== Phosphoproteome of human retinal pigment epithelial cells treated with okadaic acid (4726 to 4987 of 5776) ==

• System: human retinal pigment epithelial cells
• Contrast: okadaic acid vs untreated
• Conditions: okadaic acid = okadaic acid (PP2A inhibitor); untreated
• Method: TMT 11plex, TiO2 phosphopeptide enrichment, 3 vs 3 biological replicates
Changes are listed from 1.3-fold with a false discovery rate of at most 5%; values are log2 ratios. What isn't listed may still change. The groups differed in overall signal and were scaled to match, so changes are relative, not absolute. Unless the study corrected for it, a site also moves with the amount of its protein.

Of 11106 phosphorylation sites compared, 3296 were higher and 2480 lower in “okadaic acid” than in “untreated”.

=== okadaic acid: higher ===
gene name	site	protein id	protein name	log2 fold change	same direction in	q
CAMSAP2	S1319	Q08AD1	Calmodulin-regulated spectrin-associated protein 2	+0.7	3/3	0.0002
ATXN2L	T681	Q8WWM7	Ataxin-2-like protein	+0.7	3/3	0.002
CDC42EP4	S275	Q9H3Q1	Cdc42 effector protein 4	+0.7	3/3	0.002
PRPF40A	T948	O75400	Pre-mRNA-processing factor 40 homolog A	+0.7	3/3	0.003
NHSL3	S93	Q9P206	NHS-like protein 3	+0.7	3/3	0.0004
JPT2	S144	Q9H910	Jupiter microtubule associated homolog 2	+0.7	3/3	0.002
TRA2B	S215	P62995	Transformer-2 protein homolog beta	+0.7	3/3	0.005
SPAG9	S705	O60271	C-Jun-amino-terminal kinase-interacting protein 4	+0.7	3/3	0.003
WDR47	S332	O94967	WD repeat-containing protein 47	+0.7	3/3	0.04
ANXA2/ANXA2P2	S18	P07355	Annexin A2	+0.7	3/3	0.0003
SAMD1	S261	Q6SPF0	Sterile alpha motif domain-containing protein 1	+0.7	3/3	0.001
OCIAD1	S209	Q9NX40	OCIA domain-containing protein 1	+0.7	3/3	0.0001
AHNAK	S1445	Q09666	Neuroblast differentiation-associated protein AHNAK	+0.7	3/3	0.05
ATP5IF1	S63	Q9UII2	ATPase inhibitor, mitochondrial	+0.7	3/3	0.008
HUWE1	S1382	Q7Z6Z7	E3 ubiquitin-protein ligase HUWE1	+0.7	3/3	0.02
PHC2	S701 and/or S704	Q8IXK0	Polyhomeotic-like protein 2	+0.7	3/3	0.0003
PXN	S106	P49023	Paxillin	+0.7	3/3	0.0004
KANSL3	S511 and/or S515	Q9P2N6	KAT8 regulatory NSL complex subunit 3	+0.7	3/3	0.005
PBRM1	S948	Q86U86	Protein polybromo-1	+0.7	3/3	0.006
PCF11	S777	O94913	Pre-mRNA cleavage complex 2 protein Pcf11	+0.7	3/3	0.0004
SON	S1076	P18583	Protein SON	+0.7	3/3	0.001
OGFR	S54	Q9NZT2	Opioid growth factor receptor	+0.7	3/3	0.004
SERPINB2	S89	P05120	Plasminogen activator inhibitor 2	+0.7	3/3	0.008
PACS1	S519	Q6VY07	Phosphofurin acidic cluster sorting protein 1	+0.7	3/3	0.008
MEPCE	T213	Q7L2J0	7SK snRNA methylphosphate capping enzyme	+0.7	3/3	0.0003
ASCC2	S706	Q9H1I8	Activating signal cointegrator 1 complex subunit 2	+0.7	3/3	0.0003
HNRNPM	S397	P52272	Heterogeneous nuclear ribonucleoprotein M	+0.7	3/3	0.003
BUB1	S459	O43683	Mitotic checkpoint serine/threonine-protein kinase BUB1	+0.7	3/3	0.003
SNX27	S62	Q96L92	Sorting nexin-27	+0.7	3/3	0.0005
BCLAF1	S525	Q9NYF8	Bcl-2-associated transcription factor 1	+0.7	3/3	0.03
ABLIM1	S435	O14639	Actin-binding LIM protein 1	+0.7	3/3	0.002
KIDINS220	S1631	Q9ULH0	Kinase D-interacting substrate of 220 kDa	+0.7	3/3	0.002
RAB12	S21	Q6IQ22	Ras-related protein Rab-12	+0.7	3/3	0.002
TBC1D4	S304	O60343	TBC1 domain family member 4	+0.7	3/3	0.001
PPP1R12A	S912	O14974	Protein phosphatase 1 regulatory subunit 12A	+0.7	3/3	0.02
TBC1D22B	S132	Q9NU19	TBC1 domain family member 22B	+0.7	3/3	0.0004
MED1	S675	Q15648	Mediator of RNA polymerase II transcription subunit 1	+0.7	3/3	0.0005
PRKAA1	S508	Q13131	5'-AMP-activated protein kinase catalytic subunit alpha-1	+0.7	3/3	0.001
BIRC6	S601	Q9NR09	Dual E2 ubiquitin-conjugating enzyme/E3 ubiquitin-protein ligase BIRC6	+0.7	3/3	0.01
PFDN2	S12	Q9UHV9	Prefoldin subunit 2	+0.7	3/3	0.0005
MYEF2	S412	Q9P2K5	Myelin expression factor 2	+0.7	3/3	0.002
MARK3	S543	P27448	MAP/microtubule affinity-regulating kinase 3	+0.7	3/3	0.002
PDXDC1	S786	Q6P996	Pyridoxal-dependent decarboxylase domain-containing protein 1	+0.7	3/3	0.0002
LMO7	S1500	Q8WWI1	LIM domain only protein 7	+0.7	3/3	0.0003
MAGED2	S2 and/or S5	Q9UNF1	Melanoma-associated antigen D2	+0.7	3/3	0.01
ABLIM1	T429	O14639	Actin-binding LIM protein 1	+0.7	3/3	0.002
RO60	S4	P10155	RNA-binding protein RO60	+0.7	3/3	0.01
RAI1	S1590	Q7Z5J4	Retinoic acid-induced protein 1	+0.7	3/3	0.0008
RSRC1	S5 and/or T8	Q96IZ7	Serine/Arginine-related protein 53	+0.7	3/3	0.002
CTNNA1/CTNNA2	T658	P35221	Catenin alpha-1	+0.7	3/3	0.0004
ACIN1	S216	Q9UKV3	Apoptotic chromatin condensation inducer in the nucleus	+0.7	3/3	0.0002
PPHLN1	S151	Q8NEY8	Periphilin-1	+0.7	3/3	0.0001
FOXP4	T556	Q8IVH2	Forkhead box protein P4	+0.7	3/3	0.0005
TMEM245	S12 and/or S16	Q9H330	Transmembrane protein 245	+0.7	3/3	0.003
NUP98	S612	P52948	Nuclear pore complex protein Nup98-Nup96	+0.7	3/3	0.001
SF3B2	S883	Q13435	Splicing factor 3B subunit 2	+0.7	3/3	0.005
LUZP1	T958	Q86V48	Leucine zipper protein 1	+0.7	3/3	0.0007
SLTM	S909	Q9NWH9	SAFB-like transcription modulator	+0.7	3/3	0.005
ASPM	S1103	Q8IZT6	Abnormal spindle-like microcephaly-associated protein	+0.7	3/3	0.0006
TUBB	T290	P07437	Tubulin beta chain	+0.7	3/3	0.04
AHNAK2	S887	Q8IVF2	Protein AHNAK2	+0.7	3/3	0.0003
TRIM33	S1119	Q9UPN9	E3 ubiquitin-protein ligase TRIM33	+0.7	3/3	0.003
PTK2	S677	Q05397	Focal adhesion kinase 1	+0.7	3/3	0.006
AHNAK	S1010	Q09666	Neuroblast differentiation-associated protein AHNAK	+0.7	3/3	0.003
EDC4	S914	Q6P2E9	Enhancer of mRNA-decapping protein 4	+0.7	3/3	0.0004
MPRIP	S891	Q6WCQ1	Myosin phosphatase Rho-interacting protein	+0.7	3/3	0.0006
PALLD	S893	Q8WX93	Palladin	+0.7	3/3	0.0003
LARP1	T788	Q6PKG0	La-related protein 1	+0.7	3/3	0.006
ANKRD17	S1940	O75179	Ankyrin repeat domain-containing protein 17	+0.7	3/3	0.0008
MTCL1	S1388	Q9Y4B5	Microtubule cross-linking factor 1	+0.7	3/3	0.0001
TUBA1B/TUBA1A/TUBA3D/…	T51	P68363	Tubulin alpha-1B chain	+0.7	3/3	0.03
TRIO	S2492	O75962	Triple functional domain protein	+0.7	3/3	0.003
SQSTM1	S276	Q13501	Sequestosome-1	+0.7	3/3	0.0003
TNS1	S1373	Q9HBL0	Tensin-1	+0.7	3/3	0.002
SRRM2	S875	Q9UQ35	Serine/arginine repetitive matrix protein 2	+0.7	3/3	0.005
NAV3/NAV2	S1615	Q8IVL0	Neuron navigator 3	+0.7	3/3	0.003
FANCE	S204 and/or S210	Q9HB96	Fanconi anemia group E protein	+0.7	3/3	0.001
USP24	S1285	Q9UPU5	Ubiquitin carboxyl-terminal hydrolase 24	+0.7	3/3	0.0004
CENPF	S244	P49454	Centromere protein F	+0.7	3/3	0.003
KIAA1671	S1744	Q9BY89	Uncharacterized protein KIAA1671	+0.7	3/3	0.0002
STMN1	S63	P16949	Stathmin	+0.7	3/3	0.0005
SMG9	S25	Q9H0W8	Nonsense-mediated mRNA decay factor SMG9	+0.7	3/3	0.0003
DSN1	S125	Q9H410	Kinetochore-associated protein DSN1 homolog	+0.7	3/3	0.002
NEK7	S5	Q8TDX7	Serine/threonine-protein kinase Nek7	+0.7	3/3	0.008
SAMD4B	S557	Q5PRF9	Protein Smaug homolog 2	+0.7	3/3	0.0006
EMSY	S1130	Q7Z589	BRCA2-interacting transcriptional repressor EMSY	+0.7	3/3	0.0003
EDC4	S708	Q6P2E9	Enhancer of mRNA-decapping protein 4	+0.7	3/3	0.0008
PPP1R10	S398	Q96QC0	Serine/threonine-protein phosphatase 1 regulatory subunit 10	+0.7	3/3	0.008
NUP214	S646	P35658	Nuclear pore complex protein Nup214	+0.7	3/3	0.001
ANKRD54	S58	Q6NXT1	Ankyrin repeat domain-containing protein 54	+0.7	3/3	0.0008
TPM4	T241	P67936	Tropomyosin alpha-4 chain	+0.7	3/3	0.002
FRMD4A	S795	Q9P2Q2	FERM domain-containing protein 4A	+0.7	3/3	0.04
UBAP2L	S992	Q14157	Ubiquitin-associated protein 2-like	+0.7	3/3	0.0002
LIN9	S309	Q5TKA1	Protein lin-9 homolog	+0.7	3/3	0.006
TUBA1B/TUBA1A/TUBA3D/…	S158	P68363	Tubulin alpha-1B chain	+0.7	3/3	0.004
EGFR	S1042	P00533	Epidermal growth factor receptor	+0.7	3/3	0.003
RPS6KA4	S634	O75676	Ribosomal protein S6 kinase alpha-4	+0.7	3/3	0.002
RIN1	S719	Q13671	Ras and Rab interactor 1	+0.7	3/3	0.005
DPF2	S142	Q92785	Zinc finger protein ubi-d4	+0.7	3/3	0.0004
RBM15B	S265	Q8NDT2	Putative RNA-binding protein 15B	+0.7	3/3	0.0002
CREB1	S129	P16220	Cyclic AMP-responsive element-binding protein 1	+0.7	3/3	0.0004
HSF1	T120	Q00613	Heat shock factor protein 1	+0.7	3/3	0.0009
ATXN2L	S168	Q8WWM7	Ataxin-2-like protein	+0.7	3/3	0.002
HECTD4	S1075	Q9Y4D8	Probable E3 ubiquitin-protein ligase HECTD4	+0.7	3/3	0.0005
PHB1	S151	P35232	Prohibitin 1	+0.7	3/3	0.0002
EHBP1	S964	Q8NDI1	EH domain-binding protein 1	+0.7	3/3	0.007
BAIAP2	S366	Q9UQB8	BAR/IMD domain-containing adapter protein 2	+0.7	3/3	0.01
RSBN1L	T342	Q6PCB5	Lysine-specific demethylase RSBN1L	+0.7	3/3	0.02
BCAR3	S93	O75815	Breast cancer anti-estrogen resistance protein 3	+0.7	3/3	0.002
OPTN	S218	Q96CV9	Optineurin	+0.7	3/3	0.007
NCAPH	S78	Q15003	Condensin complex subunit 2	+0.7	3/3	0.0006
UGDH	S476	O60701	UDP-glucose 6-dehydrogenase	+0.6	3/3	0.01
DPYSL2	S537	Q16555	Dihydropyrimidinase-related protein 2	+0.6	3/3	0.0006
DNTTIP2	T232	Q5QJE6	Deoxynucleotidyltransferase terminal-interacting protein 2	+0.6	3/3	0.001
MYLK	S947	Q15746	Myosin light chain kinase, smooth muscle	+0.6	3/3	0.0006
LEMD3	S144	Q9Y2U8	Inner nuclear membrane protein Man1	+0.6	3/3	0.0008
MRTFA	S385	Q969V6	Myocardin-related transcription factor A	+0.6	3/3	0.0006
RLIM	S164	Q9NVW2	E3 ubiquitin-protein ligase RLIM	+0.6	3/3	0.003
LIMA1	S617	Q9UHB6	LIM domain and actin-binding protein 1	+0.6	3/3	0.0005
TJP1	S912	Q07157	Tight junction protein 1	+0.6	3/3	0.0002
NCAPD2	S1333	Q15021	Condensin complex subunit 1	+0.6	3/3	0.0002
EIF4B	T420	P23588	Eukaryotic translation initiation factor 4B	+0.6	3/3	0.0003
TASOR	T701	Q9UK61	Protein TASOR	+0.6	3/3	0.0003
DDX3X	S612	O00571	ATP-dependent RNA helicase DDX3X	+0.6	3/3	0.0009
NIPBL	S280 and/or S284	Q6KC79	Nipped-B-like protein	+0.6	3/3	0.0009
MATR3	S705	P43243	Matrin-3	+0.6	3/3	0.0002
BOD1L1	S1077	Q8NFC6	Biorientation of chromosomes in cell division protein 1-like 1	+0.6	3/3	0.002
PDHA1	S232	P08559	Pyruvate dehydrogenase E1 component subunit alpha, somatic form, mitochondrial	+0.6	3/3	0.005
HDAC1	S409	Q13547	Histone deacetylase 1	+0.6	3/3	0.0005
WASHC2A	S552	Q641Q2	WASH complex subunit 2A	+0.6	3/3	0.005
PML	S408	P29590	Protein PML	+0.6	3/3	0.001
JUN	S243	P05412	Transcription factor Jun	+0.6	3/3	0.0004
CCDC86	S50	Q9H6F5	Coiled-coil domain-containing protein 86	+0.6	3/3	0.007
PDAP1	T18	Q13442	28 kDa heat- and acid-stable phosphoprotein	+0.6	3/3	0.005
MLF2	S216	Q15773	Myeloid leukemia factor 2	+0.6	3/3	0.0005
BCAR3	S290	O75815	Breast cancer anti-estrogen resistance protein 3	+0.6	3/3	0.0003
TNS3	T632	Q68CZ2	Tensin-3	+0.6	3/3	0.001
ZSWIM8	S1836	A7E2V4	Zinc finger SWIM domain-containing protein 8	+0.6	3/3	0.02
GPS1	T479	Q13098	COP9 signalosome complex subunit 1	+0.6	3/3	0.002
CNTROB	S78	Q8N137	Centrobin	+0.6	3/3	0.0008
METTL3	S219	Q86U44	N(6)-adenosine-methyltransferase catalytic subunit METTL3	+0.6	3/3	0.002
ARPC5	S2	O15511	Actin-related protein 2/3 complex subunit 5	+0.6	3/3	0.01
CLCN7	S9	P51798	H(+)/Cl(-) exchange transporter 7	+0.6	3/3	0.007
USP8	S641	P40818	Ubiquitin carboxyl-terminal hydrolase 8	+0.6	3/3	0.0001

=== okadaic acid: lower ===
gene name	site	protein id	protein	log2 fold change	same direction in	q
MON1A	S128	Q86VX9	Vacuolar fusion protein MON1 homolog A	-0.4	3/3	0.004
CANX	S583	P27824	Calnexin	-0.4	3/3	0.003
TOM1L2	S479	Q6ZVM7	TOM1-like protein 2	-0.4	3/3	0.02
RAF1	S43	P04049	RAF proto-oncogene serine/threonine-protein kinase	-0.4	3/3	0.001
SP100	S409 and/or S410	P23497	Nuclear autoantigen Sp-100	-0.4	3/3	0.001
PELP1	S481	Q8IZL8	Proline-, glutamic acid- and leucine-rich protein 1	-0.4	3/3	0.002
MBIP	S91	Q9NS73	MAP3K12-binding inhibitory protein 1	-0.4	3/3	0.01
NUMA1	S169	Q14980	Nuclear mitotic apparatus protein 1	-0.4	3/3	0.003
ZNF768	S125	Q9H5H4	Zinc finger protein 768	-0.4	3/3	0.005
CIR1	S394	Q86X95	Corepressor interacting with RBPJ 1	-0.4	3/3	0.02
AHNAK	S508	Q09666	Neuroblast differentiation-associated protein AHNAK	-0.4	3/3	0.003
SYTL4	S221	Q96C24	Synaptotagmin-like protein 4	-0.4	3/3	0.008
TPRN	S241	Q4KMQ1	Taperin	-0.4	3/3	0.009
YJU2B	S332	P13994	Probable splicing factor YJU2B	-0.4	3/3	0.02
SMARCA1	S116	P28370	SWI/SNF-related matrix-associated actin-dependent regulator of chromatin subfamily A member 1	-0.4	3/3	0.008
CC2D1A	S455	Q6P1N0	Coiled-coil and C2 domain-containing protein 1A	-0.4	3/3	0.003
SRSF11	S414	Q05519	Serine/arginine-rich splicing factor 11	-0.4	3/3	0.006
TSC2	S1411	P49815	Tuberin	-0.4	3/3	0.003
SNIP1	S49	Q8TAD8	Smad nuclear-interacting protein 1	-0.4	3/3	0.004
IGF2BP3	S184	O00425	Insulin-like growth factor 2 mRNA-binding protein 3	-0.4	3/3	0.003
KDM1A	S166	O60341	Lysine-specific histone demethylase 1A	-0.4	3/3	0.004
SRRM1	S705	Q8IYB3	Serine/arginine repetitive matrix protein 1	-0.4	3/3	0.002
DNM1	S774	Q05193	Dynamin-1	-0.4	3/3	0.01
ZMYND8	S756	Q9ULU4	MYND-type zinc finger-containing chromatin reader ZMYND8	-0.4	3/3	0.002
PEX10	S261	O60683	Peroxisome biogenesis factor 10	-0.4	3/3	0.03
NUP98	S623	P52948	Nuclear pore complex protein Nup98-Nup96	-0.4	3/3	0.03
NEXN	S365	Q0ZGT2	Nexilin	-0.4	3/3	0.01
RPS27	S11	P42677	Small ribosomal subunit protein eS27	-0.4	3/3	0.001
RIF1	S2348	Q5UIP0	Telomere-associated protein RIF1	-0.4	3/3	0.03
ABLIM3	S372	O94929	Actin-binding LIM protein 3	-0.4	3/3	0.01
DYNC1LI2	S194	O43237	Cytoplasmic dynein 1 light intermediate chain 2	-0.4	3/3	0.005
LRWD1	S259	Q9UFC0	Leucine-rich repeat and WD repeat-containing protein 1	-0.4	3/3	0.006
SRRM2	T348	Q9UQ35	Serine/arginine repetitive matrix protein 2	-0.4	3/3	0.009
LIG1	T183	P18858	DNA ligase 1	-0.4	3/3	0.007
DDX23	S106	Q9BUQ8	Probable ATP-dependent RNA helicase DDX23	-0.4	3/3	0.003
BCL7C	T118	Q8WUZ0	B-cell CLL/lymphoma 7 protein family member C	-0.4	3/3	0.003
ZC3H18	S487	Q86VM9	Zinc finger CCCH domain-containing protein 18	-0.4	3/3	0.009
CCNT2	S537	O60583	Cyclin-T2	-0.4	3/3	0.04
SART1	S598	O43290	U4/U6.U5 tri-snRNP-associated protein 1	-0.4	3/3	0.02
KCTD9	T5	Q7L273	BTB/POZ domain-containing protein KCTD9	-0.4	3/3	0.02
CCDC86	S69	Q9H6F5	Coiled-coil domain-containing protein 86	-0.4	3/3	0.006
SFSWAP	S909	Q12872	Splicing factor, suppressor of white-apricot homolog	-0.4	3/3	0.002
NOLC1	S643	Q14978	Nucleolar and coiled-body phosphoprotein 1	-0.4	3/3	0.03
ACIN1	S561	Q9UKV3	Apoptotic chromatin condensation inducer in the nucleus	-0.4	3/3	0.01
SCAP	S838	Q12770	Sterol regulatory element-binding protein cleavage-activating protein	-0.4	3/3	0.006
PLEKHA5	T857	Q9HAU0	Pleckstrin homology domain-containing family A member 5	-0.4	3/3	0.02
SRRM2	S1499	Q9UQ35	Serine/arginine repetitive matrix protein 2	-0.4	3/3	0.002
GPATCH8	S1109	Q9UKJ3	G patch domain-containing protein 8	-0.4	3/3	0.02
IRF2BP2	S360	Q7Z5L9	Interferon regulatory factor 2-binding protein 2	-0.4	3/3	0.005
SAP30BP	S18 and/or S22	Q9UHR5	SAP30-binding protein	-0.4	3/3	0.002
CWC22	S93	Q9HCG8	Pre-mRNA-splicing factor CWC22 homolog	-0.4	3/3	0.003
AKAP17A	S633	Q02040	A-kinase anchor protein 17A	-0.4	3/3	0.004
SIK3	S866	Q9Y2K2	Serine/threonine-protein kinase SIK3	-0.4	3/3	0.005
BUD13	S172	Q9BRD0	BUD13 homolog	-0.4	3/3	0.008
SRRM2	S908	Q9UQ35	Serine/arginine repetitive matrix protein 2	-0.4	3/3	0.004
ARHGEF11	S1155	O15085	Rho guanine nucleotide exchange factor 11	-0.4	3/3	0.03
FCHO2	S394	Q0JRZ9	F-BAR domain only protein 2	-0.4	3/3	0.03
CDC42BPB	S481	Q9Y5S2	Serine/threonine-protein kinase MRCK beta	-0.4	3/3	0.01
PPIG	S356	Q13427	Peptidyl-prolyl cis-trans isomerase G	-0.4	3/3	0.002
DDX42	S111	Q86XP3	ATP-dependent RNA helicase DDX42	-0.4	3/3	0.007
SRRM2	Y1820	Q9UQ35	Serine/arginine repetitive matrix protein 2	-0.4	3/3	0.02
ZNHIT6	S25	Q9NWK9	Box C/D snoRNA protein 1	-0.4	3/3	0.03
TRIT1	S455	Q9H3H1	tRNA dimethylallyltransferase	-0.4	3/3	0.02
RAD51AP1	S294	Q96B01	RAD51-associated protein 1	-0.4	3/3	0.03
DHX16	S160	O60231	Pre-mRNA-splicing factor ATP-dependent RNA helicase DHX16	-0.4	3/3	0.007
SCAF1	T989	Q9H7N4	Splicing factor, arginine/serine-rich 19	-0.4	3/3	0.008
MYO18A	S2020	Q92614	Unconventional myosin-XVIIIa	-0.4	3/3	0.002
SRARP	T60	Q8NEQ6	Steroid receptor-associated and regulated protein	-0.4	3/3	0.009
CARHSP1	S41	Q9Y2V2	Calcium-regulated heat-stable protein 1	-0.4	3/3	0.05
CHD1	S1677	O14646	Chromodomain-helicase-DNA-binding protein 1	-0.4	3/3	0.008
HDAC7	S181	Q8WUI4	Histone deacetylase 7	-0.4	3/3	0.007
FIP1L1	S492	Q6UN15	Pre-mRNA 3'-end-processing factor FIP1	-0.4	3/3	0.002
LRP12	S652	Q9Y561	Low-density lipoprotein receptor-related protein 12	-0.4	3/3	0.006
HELZ	S1126	P42694	Probable helicase with zinc finger domain	-0.4	3/3	0.004
PEX1	S1211	O43933	Peroxisomal ATPase PEX1	-0.4	3/3	0.002
OGFR	S315	Q9NZT2	Opioid growth factor receptor	-0.4	3/3	0.006
ZC3H18	S842	Q86VM9	Zinc finger CCCH domain-containing protein 18	-0.4	3/3	0.01
ACTR10	S414	Q9NZ32	Actin-related protein 10	-0.4	3/3	0.01
GPRIN1	S850	Q7Z2K8	G protein-regulated inducer of neurite outgrowth 1	-0.4	3/3	0.005
MTSS2	S601	Q765P7	Protein MTSS 2	-0.4	3/3	0.04
FOXK1	Y219	P85037	Forkhead box protein K1	-0.4	3/3	0.02
PRP4K	S427	Q13523	Serine/threonine-protein kinase PRP4 homolog	-0.4	3/3	0.001
DSN1	S58	Q9H410	Kinetochore-associated protein DSN1 homolog	-0.4	3/3	0.004
PTGES3	S113	Q15185	Prostaglandin E synthase 3	-0.4	3/3	0.007
SCAF11	S818	Q99590	Protein SCAF11	-0.4	3/3	0.002
USP47	S832	Q96K76	Ubiquitin carboxyl-terminal hydrolase 47	-0.4	3/3	0.04
SEC23IP	S930	Q9Y6Y8	SEC23-interacting protein	-0.4	3/3	0.005
PPIP5K2	S1006	O43314	Inositol hexakisphosphate and diphosphoinositol-pentakisphosphate kinase 2	-0.4	3/3	0.005
SRSF8	T25	Q9BRL6	Serine/arginine-rich splicing factor 8	-0.4	3/3	0.01
ANKRD27	T1023	Q96NW4	Ankyrin repeat domain-containing protein 27	-0.4	3/3	0.006
RGL2	S619	O15211	Ral guanine nucleotide dissociation stimulator-like 2	-0.4	3/3	0.03
TRIO	S2429	O75962	Triple functional domain protein	-0.4	3/3	0.02
HSP90AB1/HSP90AB3P	S226	P08238	Heat shock protein HSP 90-beta	-0.4	3/3	0.03
CCDC86	S18	Q9H6F5	Coiled-coil domain-containing protein 86	-0.4	3/3	0.002
CCDC85A	S255	Q96PX6	Coiled-coil domain-containing protein 85A	-0.4	3/3	0.04
TP53BP1	S1114	Q12888	TP53-binding protein 1	-0.4	3/3	0.002
TPR	S2034	P12270	Nucleoprotein TPR	-0.4	3/3	0.03
TCEA1	S100	P23193	Transcription elongation factor A protein 1	-0.4	3/3	0.003
HIRIP3	S196	Q9BW71	HIRA-interacting protein 3	-0.4	3/3	0.003
RPTOR	S859	Q8N122	Regulatory-associated protein of mTOR	-0.4	3/3	0.007
SRSF9	S211	Q13242	Serine/arginine-rich splicing factor 9	-0.4	3/3	0.006
MKI67	S579	P46013	Proliferation marker protein Ki-67	-0.4	3/3	0.002
WAC	S511	Q9BTA9	WW domain-containing adapter protein with coiled-coil	-0.4	3/3	0.008
FAM171A1	S525	Q5VUB5	Protein FAM171A1	-0.4	3/3	0.009
KATNIP	T455	O60303	Katanin-interacting protein	-0.4	3/3	0.008
CLASP1	S727 and/or T730	Q7Z460	CLIP-associating protein 1	-0.4	3/3	0.008
SF3B3	T1200	Q15393	Splicing factor 3B subunit 3	-0.4	3/3	0.02
AEBP2	S24	Q6ZN18	Zinc finger protein AEBP2	-0.4	3/3	0.008
PPIG	T358	Q13427	Peptidyl-prolyl cis-trans isomerase G	-0.4	3/3	0.002
STMN1	S38	P16949	Stathmin	-0.4	3/3	0.001
MN1	S1007	Q10571	Transcriptional activator MN1	-0.4	3/3	0.03
PABIR2	T112	Q7Z309	PABIR family member 2	-0.4	3/3	0.03
R3HDM1/ARPP21	S282	Q15032	R3H domain-containing protein 1	-0.4	3/3	0.001
CDH6	S786	P55285	Cadherin-6	-0.4	3/3	0.004
SERINC1	S364	Q9NRX5	Serine incorporator 1	-0.4	3/3	0.007
NOLC1	T610	Q14978	Nucleolar and coiled-body phosphoprotein 1	-0.4	3/3	0.02
ZEB2	S1122	O60315	Zinc finger E-box-binding homeobox 2	-0.4	3/3	0.01
STT3B	S499	Q8TCJ2	Dolichyl-diphosphooligosaccharide--protein glycosyltransferase subunit STT3B	-0.4	3/3	0.01